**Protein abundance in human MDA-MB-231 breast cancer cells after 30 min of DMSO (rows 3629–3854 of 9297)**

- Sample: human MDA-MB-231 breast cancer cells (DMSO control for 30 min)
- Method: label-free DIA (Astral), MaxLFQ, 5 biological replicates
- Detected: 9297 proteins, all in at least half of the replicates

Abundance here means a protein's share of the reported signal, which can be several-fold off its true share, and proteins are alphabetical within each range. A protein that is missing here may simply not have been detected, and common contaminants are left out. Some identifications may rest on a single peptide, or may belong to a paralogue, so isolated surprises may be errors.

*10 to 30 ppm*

| Gene name | Accession | Protein name |
| --- | --- | --- |
| AAMP | Q13685 | Angio-associated migratory cell protein |
| ACADSB | P45954 | Short/branched chain specific acyl-CoA dehydrogenase, mitochondrial |
| ACOX3 | O15254 | Peroxisomal acyl-coenzyme A oxidase 3 |
| ADAM8 | P78325 | Disintegrin and metalloproteinase domain-containing protein 8 |
| ADISSP | Q9GZN8 | Adipose-secreted signaling protein |
| AFAP1 | Q8N556 | Actin filament-associated protein 1 |
| AGPAT2 | O15120 | 1-acyl-sn-glycerol-3-phosphate acyltransferase beta |
| AKAP8 | O43823 | A-kinase anchor protein 8 |
| ALG6 | Q9Y672 | Dolichyl pyrophosphate Man9GlcNAc2 alpha-1,3-glucosyltransferase |
| ALKBH5 | Q6P6C2 | RNA demethylase ALKBH5 |
| ANAPC13 | Q9BS18 | Anaphase-promoting complex subunit 13 |
| ANAPC16 | Q96DE5 | Anaphase-promoting complex subunit 16 |
| ANKRD28 | O15084 | Serine/threonine-protein phosphatase 6 regulatory ankyrin repeat subunit A |
| ANKRD54 | Q6NXT1 | Ankyrin repeat domain-containing protein 54 |
| APBB2 | Q92870 | Amyloid beta precursor protein binding family B member 2 |
| APCDD1L | Q8NCL9 | Protein APCDD1-like |
| ARHGEF10 | O15013 | Rho guanine nucleotide exchange factor 10 |
| ARMC10 | Q8N2F6 | Armadillo repeat-containing protein 10 |
| ARPIN | Q7Z6K5 | Arpin |
| ASF1A | Q9Y294 | Histone chaperone ASF1A |
| ATAD2 | Q6PL18 | ATPase family AAA domain-containing protein 2 |
| ATF6B | Q99941 | Cyclic AMP-dependent transcription factor ATF-6 beta |
| ATG16L1 | Q676U5 | Autophagy-related protein 16-1 |
| ATP2C1 | P98194 | Calcium-transporting ATPase type 2C member 1 |
| ATP6V1D | Q9Y5K8 | V-type proton ATPase subunit D |
| ATPAF2 | Q8N5M1 | ATP synthase mitochondrial F1 complex assembly factor 2 |
| ATRX | P46100 | Transcriptional regulator ATRX |
| B4GALT1 | P15291 | Beta-1,4-galactosyltransferase 1 |
| BABAM1 | Q9NWV8 | BRISC and BRCA1-A complex member 1 |
| BCKDHA | P12694 | 2-oxoisovalerate dehydrogenase subunit alpha, mitochondrial |
| BIRC2 | Q13490 | Baculoviral IAP repeat-containing protein 2 |
| C1orf122 | Q6ZSJ8 | Uncharacterized protein C1orf122 |
| CASP8 | Q14790 | Caspase-8 |
| CCDC86 | Q9H6F5 | Coiled-coil domain-containing protein 86 |
| CCDC9 | Q9Y3X0 | Coiled-coil domain-containing protein 9 |
| CCZ1B/CCZ1 | P86790 | Vacuolar fusion protein CCZ1 homolog B |
| CD276 | Q5ZPR3 | CD276 antigen |
| CD99 | P14209 | CD99 antigen |
| CDC123 | O75794 | Translation initiation factor eIF2 assembly protein |
| CDC42EP1 | Q00587 | Cdc42 effector protein 1 |
| CDK7 | P50613 | Cyclin-dependent kinase 7 |
| CENPE | Q02224 | Centromere-associated protein E |
| CEP41 | Q9BYV8 | Centrosomal protein of 41 kDa |
| CERT1 | Q9Y5P4 | Ceramide transfer protein |
| CFAP20 | Q9Y6A4 | Cilia- and flagella-associated protein 20 |
| CHRAC1 | Q9NRG0 | Chromatin accessibility complex protein 1 |
| CLN3 | Q13286 | Battenin |
| COA7 | Q96BR5 | Cytochrome c oxidase assembly factor 7 |
| COMMD10 | Q9Y6G5 | COMM domain-containing protein 10 |
| CRELD2 | Q6UXH1 | Protein disulfide isomerase CRELD2 |
| CRNKL1 | Q9BZJ0 | Crooked neck-like protein 1 |
| CTDSPL2 | Q05D32 | CTD small phosphatase-like protein 2 |
| CTSS | P25774 | Cathepsin S |
| CYB561D2 | O14569 | Transmembrane reductase CYB561D2 |
| CYP2U1 | Q7Z449 | Cytochrome P450 2U1 |
| CYTH2 | Q99418 | Cytohesin-2 |
| DDB2 | Q92466 | DNA damage-binding protein 2 |
| DDX10 | Q13206 | Probable ATP-dependent RNA helicase DDX10 |
| DDX52 | Q9Y2R4 | Probable ATP-dependent RNA helicase DDX52 |
| DHX36 | Q9H2U1 | ATP-dependent DNA/RNA helicase DHX36 |
| DIDO1 | Q9BTC0 | Death-inducer obliterator 1 |
| DNAJB12 | Q9NXW2 | DnaJ homolog subfamily B member 12 |
| DNAJC10 | Q8IXB1 | DnaJ homolog subfamily C member 10 |
| DNAJC2 | Q99543 | DnaJ homolog subfamily C member 2 |
| DVL3 | Q92997 | Segment polarity protein dishevelled homolog DVL-3 |
| DYM | Q7RTS9 | Dymeclin |
| EGLN1 | Q9GZT9 | Egl nine homolog 1 |
| EHBP1L1 | Q8N3D4 | EH domain-binding protein 1-like protein 1 |
| EIF4EBP1 | Q13541 | Eukaryotic translation initiation factor 4E-binding protein 1 |
| ELOA | Q14241 | Elongin-A |
| EMC3 | Q9P0I2 | ER membrane protein complex subunit 3 |
| ERAL1 | O75616 | GTPase Era, mitochondrial |
| ERI1 | Q8IV48 | 3'-5' exoribonuclease 1 |
| ERI3 | O43414 | ERI1 exoribonuclease 3 |
| EXOC6B | Q9Y2D4 | Exocyst complex component 6B |
| FAM210A | Q96ND0 | Protein FAM210A |
| FAT1 | Q14517 | Protocadherin Fat 1 |
| FDFT1 | P37268 | Squalene synthase |
| FECH | P22830 | Ferrochelatase, mitochondrial |
| FLYWCH2 | Q96CP2 | FLYWCH family member 2 |
| FRMD6 | Q96NE9 | FERM domain-containing protein 6 |
| GALNT5 | Q7Z7M9 | Polypeptide N-acetylgalactosaminyltransferase 5 |
| GET4 | Q7L5D6 | Golgi to ER traffic protein 4 homolog |
| GINS2 | Q9Y248 | DNA replication complex GINS protein PSF2 |
| GLMN | Q92990 | Glomulin |
| GLTP | Q9NZD2 | Glycolipid transfer protein |
| GNAO1 | P09471 | Guanine nucleotide-binding protein G(o) subunit alpha |
| GPATCH8 | Q9UKJ3 | G patch domain-containing protein 8 |
| GTF2H2 | Q13888 | General transcription factor IIH subunit 2 |
| GTF3C4 | Q9UKN8 | General transcription factor 3C polypeptide 4 |
| GTPBP1 | O00178 | GTP-binding protein 1 |
| HEATR5B | Q9P2D3 | HEAT repeat-containing protein 5B |
| HOMER3 | Q9NSC5 | Homer protein homolog 3 |
| HS2ST1 | Q7LGA3 | Heparan sulfate 2-O-sulfotransferase 1 |
| HTRA1 | Q92743 | Serine protease HTRA1 |
| ICMT | O60725 | Protein-S-isoprenylcysteine O-methyltransferase |
| IER3IP1 | Q9Y5U9 | Immediate early response 3-interacting protein 1 |
| ISCU | Q9H1K1 | Iron-sulfur cluster assembly enzyme ISCU |
| ITM2C | Q9NQX7 | Integral membrane protein 2C |
| ITPRID2 | P28290 | Protein ITPRID2 |
| KAT7 | O95251 | Histone acetyltransferase KAT7 |
| KDM3B | Q7LBC6 | Lysine-specific demethylase 3B |
| KEAP1 | Q14145 | Kelch-like ECH-associated protein 1 |
| KIF3B | O15066 | Kinesin-like protein KIF3B |
| LAMA5 | O15230 | Laminin subunit alpha-5 |
| LBH | Q53QV2 | Protein LBH |
| LCLAT1 | Q6UWP7 | Lysocardiolipin acyltransferase 1 |
| LEO1 | Q8WVC0 | RNA polymerase-associated protein LEO1 |
| LIG4 | P49917 | DNA ligase 4 |
| LIPA | P38571 | Lysosomal acid lipase/cholesteryl ester hydrolase |
| LMAN2L | Q9H0V9 | VIP36-like protein |
| LRWD1 | Q9UFC0 | Leucine-rich repeat and WD repeat-containing protein 1 |
| LSG1 | Q9H089 | Large subunit GTPase 1 homolog |
| LTV1 | Q96GA3 | Protein LTV1 homolog |
| MAK16 | Q9BXY0 | Protein MAK16 homolog |
| MCCC1 | Q96RQ3 | Methylcrotonoyl-CoA carboxylase subunit alpha, mitochondrial |
| MED8 | Q96G25 | Mediator of RNA polymerase II transcription subunit 8 |
| MGME1 | Q9BQP7 | Mitochondrial genome maintenance exonuclease 1 |
| MGST2 | Q99735 | Microsomal glutathione S-transferase 2 |
| MICU2 | Q8IYU8 | Calcium uptake protein 2, mitochondrial |
| MMAB | Q96EY8 | Corrinoid adenosyltransferase MMAB |
| MOCS2 | O96007 | Molybdopterin synthase catalytic subunit |
| MRM3 | Q9HC36 | rRNA methyltransferase 3, mitochondrial |
| MRPS26 | Q9BYN8 | Small ribosomal subunit protein mS26 |
| MTCL2 | O94964 | Microtubule cross-linking factor 2 |
| NCOA6 | Q14686 | Nuclear receptor coactivator 6 |
| NCS1 | P62166 | Neuronal calcium sensor 1 |
| NDUFC1 | O43677 | NADH dehydrogenase [ubiquinone] 1 subunit C1, mitochondrial |
| NDUFV3 | P56181 | NADH dehydrogenase [ubiquinone] flavoprotein 3, mitochondrial |
| NEMF | O60524 | Ribosome quality control complex subunit NEMF |
| NFIC | P08651 | Nuclear factor 1 C-type |
| NIPBL | Q6KC79 | Nipped-B-like protein |
| NLE1 | Q9NVX2 | Notchless protein homolog 1 |
| NOL10 | Q9BSC4 | Nucleolar protein 10 |
| NR2F2 | P24468 | COUP transcription factor 2 |
| NSD2 | O96028 | Histone-lysine N-methyltransferase NSD2 |
| NT5DC2 | Q9H857 | 5'-nucleotidase domain-containing protein 2 |
| OTULIN | Q96BN8 | Ubiquitin thioesterase otulin |
| PDPR | Q8NCN5 | Pyruvate dehydrogenase phosphatase regulatory subunit, mitochondrial |
| PELP1 | Q8IZL8 | Proline-, glutamic acid- and leucine-rich protein 1 |
| PFN2 | P35080 | Profilin-2 |
| PGPEP1 | Q9NXJ5 | Pyroglutamyl-peptidase 1 |
| PLPP1 | O14494 | Phospholipid phosphatase 1 |
| PLSCR3 | Q9NRY6 | Phospholipid scramblase 3 |
| POGZ | Q7Z3K3 | Pogo transposable element with ZNF domain |
| POLR1G | O15446 | DNA-directed RNA polymerase I subunit RPA34 |
| POM121 | Q96HA1 | Nuclear envelope pore membrane protein POM 121 |
| POP1 | Q99575 | Ribonucleases P/MRP protein subunit POP1 |
| PPIL3 | Q9H2H8 | Peptidyl-prolyl cis-trans isomerase-like 3 |
| PPIL4 | Q8WUA2 | Peptidyl-prolyl cis-trans isomerase-like 4 |
| PPWD1 | Q96BP3 | Peptidylprolyl isomerase domain and WD repeat-containing protein 1 |
| PRSS23 | O95084 | Serine protease 23 |
| PTDSS2 | Q9BVG9 | Phosphatidylserine synthase 2 |
| PTGR2 | Q8N8N7 | Prostaglandin reductase 2 |
| PTTG1IP | P53801 | Pituitary tumor-transforming gene 1 protein-interacting protein |
| RAB23 | Q9ULC3 | Ras-related protein Rab-23 |
| RAB27A | P51159 | Ras-related protein Rab-27A |
| RAB43 | Q86YS6 | Ras-related protein Rab-43 |
| RABL6 | Q3YEC7 | Rab-like protein 6 |
| RBBP5 | Q15291 | Retinoblastoma-binding protein 5 |
| RDH14 | Q9HBH5 | Retinol dehydrogenase 14 |
| REEP4 | Q9H6H4 | Receptor expression-enhancing protein 4 |
| RFC1 | P35251 | Replication factor C subunit 1 |
| RNASEH2B | Q5TBB1 | Ribonuclease H2 subunit B |
| ROMO1 | P60602 | Reactive oxygen species modulator 1 |
| RPS6KA4 | O75676 | Ribosomal protein S6 kinase alpha-4 |
| RRM2B | Q7LG56 | Ribonucleoside-diphosphate reductase subunit M2 B |
| RSRC2 | Q7L4I2 | Arginine/serine-rich coiled-coil protein 2 |
| RUNX1 | Q01196 | Runt-related transcription factor 1 |
| RWDD4 | Q6NW29 | RWD domain-containing protein 4 |
| SCPEP1 | Q9HB40 | Retinoid-inducible serine carboxypeptidase |
| SDC4 | P31431 | Syndecan-4 |
| SDHAF2 | Q9NX18 | Succinate dehydrogenase assembly factor 2, mitochondrial |
| SERPINB8 | P50452 | Serpin B8 |
| SHC1 | P29353 | SHC-transforming protein 1 |
| SLC12A6 | Q9UHW9 | Solute carrier family 12 member 6 |
| SLC27A4 | Q6P1M0 | Long-chain fatty acid transport protein 4 |
| SLC30A7 | Q8NEW0 | Zinc transporter 7 |
| SLC4A1AP | Q9BWU0 | Kanadaptin |
| SMURF2 | Q9HAU4 | E3 ubiquitin-protein ligase SMURF2 |
| SNX27 | Q96L92 | Sorting nexin-27 |
| SOS1 | Q07889 | Son of sevenless homolog 1 |
| SPTBN2 | O15020 | Spectrin beta chain, non-erythrocytic 2 |
| STAG2 | Q8N3U4 | Cohesin subunit SA-2 |
| STK3 | Q13188 | Serine/threonine-protein kinase 3 |
| STRN4 | Q9NRL3 | Striatin-4 |
| STX10 | O60499 | Syntaxin-10 |
| SUPV3L1 | Q8IYB8 | ATP-dependent RNA helicase SUPV3L1, mitochondrial |
| TAOK3 | Q9H2K8 | Serine/threonine-protein kinase TAO3 |
| TAX1BP1 | Q86VP1 | Tax1-binding protein 1 |
| TBC1D17 | Q9HA65 | TBC1 domain family member 17 |
| TBK1 | Q9UHD2 | Serine/threonine-protein kinase TBK1 |
| TFB1M | Q8WVM0 | Dimethyladenosine transferase 1, mitochondrial |
| TFIP11 | Q9UBB9 | Tuftelin-interacting protein 11 |
| TGFB2 | P61812 | Transforming growth factor beta-2 proprotein |
| TIGAR | Q9NQ88 | Fructose-2,6-bisphosphatase TIGAR |
| TIMP3 | P35625 | Metalloproteinase inhibitor 3 |
| TJAP1 | Q5JTD0 | Tight junction-associated protein 1 |
| TMEM59 | Q9BXS4 | Transmembrane protein 59 |
| TMEM87A | Q8NBN3 | Transmembrane protein 87A |
| TOE1 | Q96GM8 | Target of EGR1 protein 1 |
| TPRG1L | Q5T0D9 | Tumor protein p63-regulated gene 1-like protein |
| TRAF6 | Q9Y4K3 | TNF receptor-associated factor 6 |
| TRIAP1 | O43715 | TP53-regulated inhibitor of apoptosis 1 |
| TRIM44 | Q96DX7 | Tripartite motif-containing protein 44 |
| TRMT1 | Q9NXH9 | tRNA (guanine(26)-N(2))-dimethyltransferase |
| TRUB1 | Q8WWH5 | Pseudouridylate synthase TRUB1 |
| TUBGCP4 | Q9UGJ1 | Gamma-tubulin complex component 4 |
| TWSG1 | Q9GZX9 | Twisted gastrulation protein homolog 1 |
| UBE3A | Q05086 | Ubiquitin-protein ligase E3A |
| UGT8 | Q16880 | 2-hydroxyacylsphingosine 1-beta-galactosyltransferase |
| UTP14A | Q9BVJ6 | U3 small nucleolar RNA-associated protein 14 homolog A |
| UTP3 | Q9NQZ2 | Something about silencing protein 10 |
| VAV2 | P52735 | Guanine nucleotide exchange factor VAV2 |
| VPS51 | Q9UID3 | Vacuolar protein sorting-associated protein 51 homolog |
| WAC | Q9BTA9 | WW domain-containing adapter protein with coiled-coil |
| WAPL | Q7Z5K2 | Wings apart-like protein homolog |
| WASF1 | Q92558 | Actin-binding protein WASF1 |
| WASHC3 | Q9Y3C0 | WASH complex subunit 3 |
| WDHD1 | O75717 | WD repeat and HMG-box DNA-binding protein 1 |
| WDR36 | Q8NI36 | WD repeat-containing protein 36 |
| WLS | Q5T9L3 | Protein wntless homolog |
| XRN1 | Q8IZH2 | 5'-3' exoribonuclease 1 |
| ZMAT2 | Q96NC0 | Zinc finger matrin-type protein 2 |
| ZMYM3 | Q14202 | Zinc finger MYM-type protein 3 |
| ZMYM4 | Q5VZL5 | Zinc finger MYM-type protein 4 |